Fasn Fatty acid synthase in Rattus norvegicus

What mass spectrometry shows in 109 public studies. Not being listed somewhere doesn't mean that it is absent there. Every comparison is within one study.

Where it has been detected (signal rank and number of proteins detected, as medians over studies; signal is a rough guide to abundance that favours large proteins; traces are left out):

- oligodendrocyte precursor cells [#2 of 3400 (1 study)]
- RCS cells [#28 of 3400 (1 study)]
- Sertoli cells [#37 of 4400 (1 study)]
- neurointermediate lobe of pituitary [#52 of 7400 (2 studies, 47 to 57)]
- heart primordium [#61 of 7200 (1 study)]
- thymus [#45 of 3800 (1 study)]
- INS-1 832/13 cells [#52 of 3200 (1 study)]
- cardiac fibroblasts [#57 of 2800 (1 study)]
- cultured neuronal cells [#88 of 6300 (1 study)]
- primitive heart tube [#100 of 7100 (1 study)]
- lateral septum [#79 of 3800 (1 study)]
- INS-1 cells [#110 of 5000 (1 study)]
- liver [#96 of 3000 (14 studies, middle half 45 to 130)]
- cortical neurons [#130 of 3300 (2 studies, 18 to 230)]
- lung [#170 of 5100 (3 studies, 130 to 300)]
- frontal cortex [#190 of 5800 (2 studies, 83 to 290)]
- biotube graft [#100 of 1600 (1 study)]
- cardiomyocyte-neuron co-culture [#130 of 2500 (1 study)]
- PC12 cells [#160 of 3600 (3 studies, 15 to 220)]
- trigeminal ganglion [#200 of 4800 (1 study)]
- prostate [#180 of 3900 (1 study)]
- medial amygdala [#200 of 4500 (1 study)]
- medial prefrontal cortex [#200 of 4500 (1 study)]
- liver microtissues [#90 of 880 (1 study)]
- cochlea [#140 of 2000 (1 study)]
- INS-1E cells [#270 of 6300 (2 studies, 24 to 520)]
- spermatocytes [#230 of 4300 (1 study)]
- hippocampus [#240 of 4200 (10 studies, middle half 130 to 290)]
- astrocytes [#190 of 2200 (2 studies, 45 to 330)]
- ovary [#220 of 2400 (1 study)]
- neocortex [#270 of 3300 (1 study)]
- spinal cord [#380 of 5500 (4 studies, 46 to 660)]
- cerebellar white matter [#360 of 4900 (1 study)]
- brain [#320 of 3200 (9 studies, middle half 240 to 420)]
- spinal dorsal horn [#240 of 1700 (1 study)]
- primary hepatocytes [#290 of 2200 (1 study)]
- testis [#350 of 3000 (4 studies, 130 to 540)]
- spermatids [#430 of 4200 (1 study)]
- C6 cells [#220 of 1100 (2 studies, 36 to 400)]
- R28 cells [#440 of 4200 (1 study)]
- colon [#320 of 1800 (1 study)]
- cardiomyocytes [#470 of 3500 (4 studies, 74 to 960)]
- cerebellum molecular layer [#580 of 5100 (1 study)]
- nucleus accumbens [#630 of 5900 (2 studies, 160 to 1100)]
- cerebral cortex [#520 of 3900 (1 study)]
- skeletal muscle [#490 of 2600 (2 studies, 430 to 550)]
- bronchoalveolar lavage fluid [#220 of 470 (1 study)]
- ependymal cells [#350 of 1100 (1 study)]
- skin [#300 of 780 (1 study)]
- submandibular gland [#760 of 4700 (1 study)]
- bone marrow mesenchymal stromal cells [#1200 of 7300 (1 study)]
- spleen [#700 of 2600 (1 study)]
- kidney [#1000 of 4000 (6 studies, 340 to 1200)]
- left atrium [#1200 of 5600 (1 study)]
- right atrium [#1300 of 5700 (1 study)]
- cerebrospinal fluid [#600 of 990 (1 study)]
- visual cortex [#870 of 1900 (1 study)]
- heart ventricle [#960 of 2100 (1 study)]
- blood [#830 of 1400 (1 study)]
- urine [#980 of 1900 (1 study)]
- heart [#1800 of 6400 (3 studies, 1200 to 2400)]
- atrial cardiomyocytes [#1500 of 4400 (1 study)]
- right ventricle [#1800 of 5300 (1 study)]
- left ventricle [#2000 of 5400 (1 study)]
- kidney tubules [#2300 of 5900 (1 study)]
- glomerulus [#2600 of 6200 (1 study)]
- heart left ventricle [#1900 of 3300 (1 study)]

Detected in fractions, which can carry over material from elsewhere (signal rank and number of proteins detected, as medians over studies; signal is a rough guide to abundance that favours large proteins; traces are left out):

- cultured neurons, membranes [#12 of 2300 (1 study)]
- L6 myoblasts, membranes [#26 of 6200 (1 study)]
- PC12 cells, culture medium [#28 of 1600 (2 studies, 22 to 34)]
- hippocampus, synaptoneurosomes [#61 of 3800 (1 study)]
- cultured neuronal cells, culture medium [#77 of 2900 (1 study)]
- frontal cortex, synaptosomes [#120 of 6700 (1 study)]
- INS-1E cells, cytoplasm [#220 of 6800 (1 study)]
- prefrontal cortex, synaptosomes [#130 of 1800 (1 study)]
- liver, microsomes [#250 of 5400 (1 study)]
- C6 cells, culture medium [#130 of 630 (1 study)]
- prefrontal cortex, cytosol [#180 of 1200 (2 studies)]
- prefrontal cortex, non-synaptic mitochondria [#220 of 960 (1 study)]
- prefrontal cortex, synaptosol [#220 of 850 (1 study)]
- brain, synaptic vesicles [#470 of 3200 (1 study)]
- striatum, membranes [#420 of 2400 (1 study)]

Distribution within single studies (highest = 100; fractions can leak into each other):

- left atrium 100, right atrium 86, right ventricle 56, left ventricle 42
- lung 100, testis 91, liver 86, brain 61, down to heart 5
- lung 100, skeletal muscle 78, testis 56, kidney 27
- angiotumoroids 100, tumor cell spheroids 95, microvascular fragment spheroids 42
- fractions of INS-1E cells: cytoplasm 100, whole 33, nucleus 1, membranes 1

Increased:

- angiotumoroid (tumor cells plus microvascular fragments) vs microvascular fragment spheroid — angiotumoroids of primary rat breast tumor cells co-cultured with adipose-derived microvascular fragments in low-attachment culture vs spheroids of rat adipose-derived microvascular fragments grown in low-attachment culture — 2.4-fold (n=4)
- doxorubicin vs saline — hearts of young Sprague-Dawley rats, males and females pooled — 5.8-fold (n=6)
- ZSF1 obese HFpEF vs WKY control — liver of rats — 5.7-fold (n=5)
- Tbx18 transduction vs GFP transduction — neonatal rat ventricular myocytes in culture — 1.3-fold (n=5)

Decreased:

- thapsigargin 200 nM (24 h) vs untreated — rat INS-1E insulinoma cells — 1.4-fold (n=2)
- 3 days of differentiation vs undifferentiated myoblasts — membrane-enriched fraction of rat L6 myoblast cell line differentiated into myotubes — 1.4-fold (n=3)
- 7-day myotubes vs undifferentiated myoblasts — membrane-enriched fraction of rat L6 myoblast cell line differentiated into myotubes — 1.8-fold (n=3)
- 18-month tumor vs age-matched untreated control — mitochondria isolated from liver of Fisher 344 rats — quantified only in control 18 mo (n=3)

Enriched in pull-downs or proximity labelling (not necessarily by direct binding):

- AKAP2 immunoprecipitation vs control IgG — anti-AKAP2 immunoprecipitations from primary rat cardiac fibroblasts — 2.6-fold (n=3)

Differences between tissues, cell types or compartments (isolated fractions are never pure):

- defect callus with scaffold vs contralateral bone, diabetic rats, 21 days — femoral bone tissue of rats — 1.3-fold lower (n=4)
- cytoplasm vs total lysate — Rattus norvegicus INS-1E cells — 2.4-fold higher (n=3)
- membrane fraction vs total lysate — Rattus norvegicus INS-1E cells — 43-fold lower (n=3)
- nucleus vs total lysate — Rattus norvegicus INS-1E cells — 26-fold lower (n=3)
- kidney vs lung — Rattus norvegicus — 4.6-fold lower (n=8, technical repeats)
- left atrium vs left ventricle — heart tissue of rats — 2.3-fold higher (n=3)
- lung vs kidney — Rattus norvegicus — 3.5-fold higher (n=4)
- skeletal muscle vs liver, both fresh frozen — Rattus norvegicus — 31-fold lower (n=4)
- right atrium vs right ventricle — heart tissue of rats — 1.5-fold higher (n=3)
- skeletal muscle vs heart — Rattus norvegicus — 4.8-fold higher (n=8, technical repeats)
- leg muscle vs kidney — Rattus norvegicus — 3.2-fold higher (n=4)
- testis vs liver, both fresh frozen — Rattus norvegicus — 6.6-fold lower (n=4)
- testis vs kidney — Rattus norvegicus — 2.2-fold higher (n=4)

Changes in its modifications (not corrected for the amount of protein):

- S2191 phosphorylation (P12785): hyperosmotic stress vs untreated — differentiated rat L6 myotubes — 1.6-fold higher (n=3)